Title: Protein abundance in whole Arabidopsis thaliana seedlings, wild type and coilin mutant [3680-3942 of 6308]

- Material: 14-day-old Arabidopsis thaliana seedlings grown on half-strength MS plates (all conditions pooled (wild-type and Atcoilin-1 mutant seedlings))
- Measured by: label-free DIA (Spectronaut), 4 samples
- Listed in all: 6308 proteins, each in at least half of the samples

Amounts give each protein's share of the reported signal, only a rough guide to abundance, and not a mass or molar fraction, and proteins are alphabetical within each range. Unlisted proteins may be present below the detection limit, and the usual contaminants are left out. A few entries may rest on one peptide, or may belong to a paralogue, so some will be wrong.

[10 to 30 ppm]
{"gene name": "4CLL9", "description": "4-coumarate--CoA ligase-like 9"}
{"gene name": "ABCB14", "description": "ABC transporter B family member 14"}
{"gene name": "ADT3", "description": "Arogenate dehydratase 3, chloroplastic"}
{"gene name": "AK2", "description": "Aspartokinase 2, chloroplastic"}
{"gene name": "ALAAT2", "description": "Alanine aminotransferase 2, mitochondrial"}
{"gene name": "ALB3", "description": "Inner membrane protein ALBINO3, chloroplastic"}
{"gene name": "AMPD", "description": "AMP deaminase"}
{"gene name": "APS4", "description": "ATP sulfurylase 4, chloroplastic"}
{"gene name": "APY5", "description": "Probable apyrase 5"}
{"gene name": "ARD4", "description": "Acireductone dioxygenase 4"}
{"gene name": "ARPN", "description": "Basic blue protein"}
{"gene name": "ASIL1", "description": "Trihelix transcription factor ASIL1"}
{"gene name": "At1g06510", "description": "Uncharacterized protein"}
{"gene name": "At1g06760", "description": "Histone H1.1"}
{"gene name": "At1g06900", "description": "Nardilysin-like"}
{"gene name": "At1g09870", "description": "Multiple inositol polyphosphate phosphatase 1"}
{"gene name": "At1g10310", "description": "NADPH-dependent pterin aldehyde reductase"}
{"gene name": "At1g10865", "description": "Cytochrome C oxidase assembly factor"}
{"gene name": "At1g14910", "description": "Putative clathrin assembly protein At1g14910"}
{"gene name": "At1g14960", "description": "(thale cress) hypothetical protein"}
{"gene name": "At1g15270", "description": "Uncharacterized protein At1g15270"}
{"gene name": "At1g19880", "description": "Regulator of chromosome condensation (RCC1) family protein"}
{"gene name": "At1g22060", "description": "Sporulation-specific protein"}
{"gene name": "At1g33680", "description": "KH domain-containing protein"}
{"gene name": "At1g49740", "description": "(thale cress) hypothetical protein"}
{"gene name": "AT1G51805.1", "description": ""}
{"gene name": "At1g55450", "description": "S-adenosyl-L-methionine-dependent methyltransferases superfamily protein"}
{"gene name": "At1g55890", "description": "Small ribosomal subunit protein mS78 (rPPR3a)"}
{"gene name": "At1g62600", "description": "Flavin-containing monooxygenase FMO GS-OX-like 4"}
{"gene name": "At1g68300", "description": "(thale cress) hypothetical protein"}
{"gene name": "At1g69250", "description": "Uncharacterized protein"}
{"gene name": "At1g69340", "description": "(thale cress) hypothetical protein"}
{"gene name": "At1g72340", "description": "Translation initiation factor eIF2B subunit alpha"}
{"gene name": "At1g78010", "description": "TrmE-type G domain-containing protein"}
{"gene name": "At1g78995", "description": "At1g78995"}
{"gene name": "At2g03640", "description": "At2g03640"}
{"gene name": "At2g19790", "description": "AP-4 complex subunit sigma"}
{"gene name": "At2g21440", "description": "Expressed protein"}
{"gene name": "At2g23090", "description": "Uncharacterized protein At2g23090"}
{"gene name": "At2g23370", "description": "Cyclin delta-3"}
{"gene name": "At2g25910", "description": "3'-5' exonuclease domain-containing protein / K homology domain-containing protein / KH domain-containing protein"}
{"gene name": "At2g30880", "description": "Uncharacterized protein At2g30880"}
{"gene name": "At2g31490", "description": "At2g31490"}
{"gene name": "At2g32150", "description": "Haloacid dehalogenase-like hydrolase (HAD) superfamily protein"}
{"gene name": "At2g32600", "description": "At2g32600/T26B15.16"}
{"gene name": "At2g34930", "description": "Disease resistance family protein / LRR family protein"}
{"gene name": "AT2G35660.1", "description": ""}
{"gene name": "At2g35810", "description": "Ureidoglycolate hydrolase"}
{"gene name": "At2g37400", "description": "Uncharacterized protein"}
{"gene name": "At2g41900", "description": "Zinc finger CCCH domain-containing protein 30"}
{"gene name": "At2g43620", "description": "Endochitinase At2g43620"}
{"gene name": "At2g47010", "description": "Calcium/calcium/calmodulin-dependent Serine/Threonine-kinase"}
{"gene name": "At3g03320", "description": "ASCH domain-containing protein"}
{"gene name": "At3g03570", "description": "(thale cress) hypothetical protein"}
{"gene name": "At3g05070", "description": "At3g05070"}
{"gene name": "At3g08860", "description": "Alanine--glyoxylate aminotransferase 2 homolog 3, mitochondrial"}
{"gene name": "AT3G11450.1", "description": ""}
{"gene name": "At3g13160", "description": "Small ribosomal subunit protein mS79 (rPPR3b)"}
{"gene name": "At3g14220", "description": "GDSL esterase/lipase At3g14220"}
{"gene name": "At3g18390", "description": "EMB1865"}
{"gene name": "At3g19508", "description": "LYR motif-containing protein At3g19508"}
{"gene name": "At3g19950", "description": "E3 ubiquitin-protein ligase RING1-like"}
{"gene name": "At3g20230", "description": "Ribosomal L18p/L5e family protein"}
{"gene name": "At3g21360", "description": "Clavaminate synthase-like protein At3g21360"}
{"gene name": "At3g22520", "description": "DUF7081 domain-containing protein"}
{"gene name": "AT3G22950.1", "description": ""}
{"gene name": "At3g23300", "description": "Probable methyltransferase PMT1"}
{"gene name": "At3g24360", "description": "3-hydroxyisobutyryl-CoA hydrolase-like protein 4, mitochondrial"}
{"gene name": "At3g28700", "description": "Protein arginine methyltransferase NDUFAF7"}
{"gene name": "At3g44330", "description": "Nicalin"}
{"gene name": "At3g49140", "description": "Uncharacterized protein At3g49140"}
{"gene name": "At3g50370", "description": "Uncharacterized protein"}
{"gene name": "At3g51140", "description": "DnaJ (DUF3353)"}
{"gene name": "At3g51660", "description": "LS1-like protein"}
{"gene name": "At3g52170", "description": "DNA binding protein"}
{"gene name": "At3g55430", "description": "glucan endo-1,3-beta-D-glucosidase"}
{"gene name": "At3g56060", "description": "Glucose-methanol-choline oxidoreductase N-terminal domain-containing protein"}
{"gene name": "At3g62010", "description": "Metal ion-binding protein"}
{"gene name": "At4g08350", "description": "Putative transcription elongation factor SPT5 homolog 1"}
{"gene name": "At4g11860", "description": "Uncharacterized protein AT4g11860"}
{"gene name": "At4g14342", "description": "Uncharacterized protein At4g14342"}
{"gene name": "AT4G15020.1", "description": ""}
{"gene name": "At4g17370", "description": "Oxidoreductase family protein"}
{"gene name": "At4g21110", "description": "AT4g21110/F7J7_50"}
{"gene name": "At4g21660", "description": "Spliceosome associated protein-like"}
{"gene name": "At4g23620", "description": "Ribosomal protein L25/Gln-tRNA synthetase, anti-codon-binding domain-containing protein"}
{"gene name": "At4g24730", "description": "Manganese-dependent ADP-ribose/CDP-alcohol diphosphatase"}
{"gene name": "At4g28300", "description": "Formin-like protein (DUF1421)"}
{"gene name": "AT4G30480.2", "description": ""}
{"gene name": "AT4G30720.1", "description": ""}
{"gene name": "At4g33080", "description": "non-specific serine/threonine protein kinase"}
{"gene name": "At4g33625", "description": "At4g33625"}
{"gene name": "At4g36750", "description": "Probable NAD(P)H dehydrogenase (quinone) FQR1-like 2"}
{"gene name": "At4g37660", "description": "AT4g37660/F19F18_150"}
{"gene name": "At5g03660", "description": "Uncharacterized protein"}
{"gene name": "At5g04830", "description": "(thale cress) hypothetical protein"}
{"gene name": "AT5G05480.1", "description": ""}
{"gene name": "At5g09880", "description": "Splicing factor-like protein"}
{"gene name": "At5g11900", "description": "Translation machinery-associated protein 22"}
{"gene name": "At5g18200", "description": "ADP-glucose phosphorylase"}
{"gene name": "At5g19230", "description": "Uncharacterized GPI-anchored protein At5g19230"}
{"gene name": "At5g19240", "description": "Uncharacterized GPI-anchored protein At5g19240"}
{"gene name": "At5g19850", "description": "AB hydrolase-1 domain-containing protein"}
{"gene name": "At5g20140", "description": "(thale cress) hypothetical protein"}
{"gene name": "At5g20400", "description": "(thale cress) hypothetical protein"}
{"gene name": "At5g22480", "description": "Zinc finger ZPR1-type domain-containing protein"}
{"gene name": "At5g25770", "description": "Alpha/beta-Hydrolases superfamily protein"}
{"gene name": "At5g26110", "description": "non-specific serine/threonine protein kinase"}
{"gene name": "AT5G39600.1", "description": ""}
{"gene name": "AT5G42150.1", "description": ""}
{"gene name": "At5g44380", "description": "Berberine bridge enzyme-like 24"}
{"gene name": "At5g48440", "description": "FAD-dependent oxidoreductase domain-containing protein 1"}
{"gene name": "At5g50100", "description": "Uncharacterized protein At5g50100, chloroplastic"}
{"gene name": "At5g51840", "description": "RAB6-interacting golgin"}
{"gene name": "AT5G52210.1", "description": ""}
{"gene name": "At5g55530", "description": "(thale cress) hypothetical protein"}
{"gene name": "At5g55610", "description": "Isopentenyl-diphosphate delta-isomerase"}
{"gene name": "At5g63260", "description": "Zinc finger CCCH domain-containing protein 67"}
{"gene name": "At5g64160", "description": "(thale cress) hypothetical protein"}
{"gene name": "At5g65950", "description": "Uncharacterized protein At5g65950"}
{"gene name": "ATP6-1/ATP6-2", "description": "ATP synthase subunit a-1"}
{"gene name": "ATR1", "description": "NADPH--cytochrome P450 reductase 1"}
{"gene name": "CAMTA3", "description": "Calmodulin-binding transcription activator 3"}
{"gene name": "CCR4-1", "description": "Carbon catabolite repressor protein 4 homolog 1"}
{"gene name": "CKA1", "description": "Casein kinase II subunit alpha-1"}
{"gene name": "CLC-A", "description": "Chloride channel protein CLC-a"}
{"gene name": "CLPS3", "description": "Protein CLP1 homolog"}
{"gene name": "COG1", "description": "Conserved oligomeric Golgi complex subunit 1"}
{"gene name": "COG7", "description": "Conserved oligomeric Golgi complex subunit 7"}
{"gene name": "CPK4", "description": "Calcium-dependent protein kinase 4"}
{"gene name": "CPN60A2", "description": "Chaperonin 60 subunit alpha 2, chloroplastic"}
{"gene name": "CPRD49", "description": "GDSL esterase/lipase CPRD49"}
{"gene name": "CPSF160", "description": "Cleavage and polyadenylation specificity factor subunit 1"}
{"gene name": "CRN", "description": "Inactive leucine-rich repeat receptor-like protein kinase CORYNE"}
{"gene name": "CSN6A", "description": "COP9 signalosome complex subunit 6a"}
{"gene name": "CSN6B", "description": "COP9 signalosome complex subunit 6b"}
{"gene name": "CUL4", "description": "Cullin-4"}
{"gene name": "CXXS1", "description": "Thioredoxin-like protein CXXS1"}
{"gene name": "CYP98A3", "description": "Cytochrome P450 98A3"}
{"gene name": "CYTC-2", "description": "Cytochrome c-2"}
{"gene name": "DABB1", "description": "Stress-response A/B barrel domain-containing protein DABB1"}
{"gene name": "DCAF1", "description": "DDB1- and CUL4-associated factor homolog 1"}
{"gene name": "DCR", "description": "BAHD acyltransferase DCR"}
{"gene name": "DDB1B", "description": "DNA damage-binding protein 1b"}
{"gene name": "DHDPS1", "description": "4-hydroxy-tetrahydrodipicolinate synthase 1, chloroplastic"}
{"gene name": "DIN4", "description": "2-oxoisovalerate dehydrogenase subunit beta 2, mitochondrial"}
{"gene name": "DSPTP1B", "description": "Dual specificity protein phosphatase 1B"}
{"gene name": "ENODL9", "description": "Early nodulin-like protein 9"}
{"gene name": "ERF1-1", "description": "Eukaryotic peptide chain release factor subunit 1-1"}
{"gene name": "EXA1", "description": "Protein ESSENTIAL FOR POTEXVIRUS ACCUMULATION 1"}
{"gene name": "EXO70A1", "description": "Exocyst complex component EXO70A1"}
{"gene name": "EXPA6", "description": "Expansin-A6"}
{"gene name": "FAD6", "description": "Omega-6 fatty acid desaturase, chloroplastic"}
{"gene name": "FAX1", "description": "Protein FATTY ACID EXPORT 1, chloroplastic"}
{"gene name": "FC2", "description": "Ferrochelatase-2, chloroplastic"}
{"gene name": "FLAP1", "description": "FLUCTUATING-LIGHT-ACCLIMATION protein 1, chloroplastic"}
{"gene name": "GGT3", "description": "Glutathione hydrolase 3"}
{"gene name": "GH3.17", "description": "Indole-3-acetic acid-amido synthetase GH3.17"}
{"gene name": "GLDH", "description": "L-galactono-1,4-lactone dehydrogenase, mitochondrial"}
{"gene name": "GLP10", "description": "Germin-like protein subfamily 2 member 4"}
{"gene name": "GPP1", "description": "(DL)-glycerol-3-phosphatase 1, mitochondrial"}
{"gene name": "HOL3", "description": "Probable thiol methyltransferase 2"}
{"gene name": "HOP3", "description": "Hsp70-Hsp90 organizing protein 3"}
{"gene name": "ILL1", "description": "IAA-amino acid hydrolase ILR1-like 1"}
{"gene name": "IMPA6", "description": "Importin subunit alpha-6"}
{"gene name": "IQD2", "description": "Protein IQ-DOMAIN 2"}
{"gene name": "ITPK4", "description": "Inositol 1,3,4-trisphosphate 5/6-kinase 4"}
{"gene name": "LIF2", "description": "Heterogeneous nuclear ribonucleoprotein Q"}
{"gene name": "MEE40", "description": "Pentatricopeptide repeat-containing protein At3g53700, chloroplastic"}
{"gene name": "MES18", "description": "Methylesterase 18"}
{"gene name": "MIC10", "description": "MICOS complex subunit MIC10"}
{"gene name": "MIK2", "description": "MDIS1-interacting receptor like kinase 2"}
{"gene name": "MIRO1", "description": "Mitochondrial Rho GTPase 1"}
{"gene name": "MNS2", "description": "Mannosyl-oligosaccharide 1,2-alpha-mannosidase MNS2"}
{"gene name": "MORF6", "description": "Multiple organellar RNA editing factor 6, mitochondrial"}
{"gene name": "MOS1", "description": "Protein MODIFIER OF SNC1 1"}
{"gene name": "MOS14", "description": "Transportin MOS14"}
{"gene name": "MPK3", "description": "Mitogen-activated protein kinase 3"}
{"gene name": "MSI1", "description": "Histone-binding protein MSI1"}
{"gene name": "NAPRT1", "description": "Nicotinate phosphoribosyltransferase 1"}
{"gene name": "NCER2", "description": "Neutral ceramidase 2"}
{"gene name": "NDB2", "description": "External alternative NAD(P)H-ubiquinone oxidoreductase B2, mitochondrial"}
{"gene name": "NFD2", "description": "Protein NUCLEAR FUSION DEFECTIVE 2"}
{"gene name": "NIT4", "description": "Bifunctional nitrilase/nitrile hydratase NIT4"}
{"gene name": "NOL", "description": "Chlorophyll(ide) b reductase NOL, chloroplastic"}
{"gene name": "NRPB11", "description": "DNA-directed RNA polymerases II, IV and V subunit 11"}
{"gene name": "NUP54", "description": "Nuclear pore complex protein NUP54"}
{"gene name": "NUP98A", "description": "Nuclear pore complex protein NUP98A"}
{"gene name": "OBGL", "description": "GTP-binding protein OBGC, chloroplastic"}
{"gene name": "OHP1", "description": "Light-harvesting complex-like protein OHP1, chloroplastic"}
{"gene name": "P58IPK", "description": "DnaJ protein P58IPK homolog"}
{"gene name": "PAI2", "description": "N-(5'-phosphoribosyl)anthranilate isomerase 2, chloroplastic"}
{"gene name": "PAP11", "description": "Probable plastid-lipid-associated protein 11, chloroplastic"}
{"gene name": "PBE2", "description": "Proteasome subunit beta type-5-B"}
{"gene name": "PFD1", "description": "Prefoldin subunit 1"}
{"gene name": "PGDH2", "description": "D-3-phosphoglycerate dehydrogenase 2, chloroplastic"}
{"gene name": "PHYB", "description": "Phytochrome B"}
{"gene name": "PLDDELTA", "description": "Phospholipase D delta"}
{"gene name": "PME25", "description": "Probable pectinesterase/pectinesterase inhibitor 25"}
{"gene name": "PNG1", "description": "Peptide-N(4)-(N-acetyl-beta-glucosaminyl)asparagine amidase"}
{"gene name": "POX1", "description": "Proline dehydrogenase 1, mitochondrial"}
{"gene name": "PP2A5", "description": "Serine/threonine-protein phosphatase PP2A-5 catalytic subunit"}
{"gene name": "PP7", "description": "Serine/threonine-protein phosphatase 7"}
{"gene name": "PPI1", "description": "Proton pump-interactor 1"}
{"gene name": "PPX1", "description": "Serine/threonine-protein phosphatase PP-X isozyme 1"}
{"gene name": "PRA1B2", "description": "PRA1 family protein B2"}
{"gene name": "PREP2", "description": "Presequence protease 2, chloroplastic/mitochondrial"}
{"gene name": "PRP31", "description": "U4/U6 small nuclear ribonucleoprotein Prp31 homolog"}
{"gene name": "PUX1", "description": "Plant UBX domain-containing protein 1"}
{"gene name": "RABA1A", "description": "Ras-related protein RABA1a"}
{"gene name": "RABA2C", "description": "Ras-related protein RABA2c"}
{"gene name": "RABA4A", "description": "Ras-related protein RABA4a"}
{"gene name": "RAD23A", "description": "Probable ubiquitin receptor RAD23a"}
{"gene name": "REM19", "description": "B3 domain-containing protein REM19"}
{"gene name": "RH52", "description": "DEAD-box ATP-dependent RNA helicase 52"}
{"gene name": "RLK902", "description": "Probable inactive receptor kinase RLK902"}
{"gene name": "RLP51", "description": "Receptor-like protein 51"}
{"gene name": "RPI1", "description": "Probable ribose-5-phosphate isomerase 1"}
{"gene name": "rpl32", "description": "Large ribosomal subunit protein bL32c"}
{"gene name": "RPS9M", "description": "Small ribosomal subunit protein uS9m"}
{"gene name": "SAC7", "description": "Phosphoinositide phosphatase SAC7"}
{"gene name": "SAE2", "description": "SUMO-activating enzyme subunit 2"}
{"gene name": "SBT4.1", "description": "Subtilisin-like protease SBT4.1"}
{"gene name": "SCD1", "description": "DENN domain and WD repeat-containing protein SCD1"}
{"gene name": "SCPL24", "description": "Serine carboxypeptidase 24"}
{"gene name": "SCPL25", "description": "Serine carboxypeptidase-like 25"}
{"gene name": "SCPL48", "description": "Serine carboxypeptidase-like 48"}
{"gene name": "SH3P1", "description": "SH3 domain-containing protein 1"}
{"gene name": "SIZ1", "description": "E3 SUMO-protein ligase SIZ1"}
{"gene name": "SPK1", "description": "Guanine nucleotide exchange factor SPIKE 1"}
{"gene name": "SR1IP1", "description": "BTB/POZ domain-containing protein SR1IP1"}
{"gene name": "SWEETIE", "description": "Protein SWEETIE"}
{"gene name": "SWI3C", "description": "SWI/SNF complex subunit SWI3C"}
{"gene name": "SWO1", "description": "Protein SWOLLEN 1"}
{"gene name": "TGD2", "description": "Protein TRIGALACTOSYLDIACYLGLYCEROL 2, chloroplastic"}
{"gene name": "TIC22L", "description": "Protein TIC 22-like, chloroplastic"}
{"gene name": "TIP2-2", "description": "Probable aquaporin TIP2-2"}
{"gene name": "TOL2", "description": "TOM1-like protein 2"}
{"gene name": "TOPP8", "description": "Serine/threonine-protein phosphatase PP1 isozyme 8"}
{"gene name": "TRPA1", "description": "Tryptophan synthase alpha chain"}
{"gene name": "TUBG1/TUBG2", "description": "Tubulin gamma-1 chain"}
{"gene name": "TYRAAT2", "description": "Arogenate dehydrogenase 2, chloroplastic"}
{"gene name": "U1A", "description": "U1 small nuclear ribonucleoprotein A"}
{"gene name": "U2AF65B", "description": "Splicing factor U2af large subunit B"}
{"gene name": "UBP1C", "description": "Oligouridylate-binding protein 1C"}
{"gene name": "UGLYAH", "description": "(S)-ureidoglycine aminohydrolase"}
{"gene name": "UGT71C1", "description": "Flavonol 3-O-glucosyltransferase UGT71C1"}
{"gene name": "UGT76B1", "description": "UDP-glycosyltransferase 76B1"}
{"gene name": "UGT76E11", "description": "UDP-glycosyltransferase 76E11"}
{"gene name": "UGT87A2", "description": "UDP-glycosyltransferase 87A2"}
{"gene name": "UPL3", "description": "E3 ubiquitin-protein ligase UPL3"}
{"gene name": "UXS2", "description": "UDP-glucuronic acid decarboxylase 2"}
{"gene name": "VAMP727", "description": "Vesicle-associated membrane protein 727"}
{"gene name": "VHA-c2/VHA-c4", "description": "V-type proton ATPase subunit c2"}
{"gene name": "VPS35C", "description": "Vacuolar protein sorting-associated protein 35C"}
{"gene name": "VPS36", "description": "Vacuolar protein sorting-associated protein 36"}
{"gene name": "VPS9A", "description": "Vacuolar protein sorting-associated protein 9A"}
{"gene name": "WDR12", "description": "Ribosome biogenesis protein WDR12 homolog"}
{"gene name": "WDR5A", "description": "COMPASS-like H3K4 histone methylase component WDR5A"}
{"gene name": "WIN2", "description": "Probable protein phosphatase 2C 59"}
{"gene name": "XRN4", "description": "5'-3' exoribonuclease 4"}
{"gene name": "ycf4", "description": "Photosystem I assembly protein Ycf4"}
{"gene name": "ZHD1", "description": "Zinc-finger homeodomain protein 1"}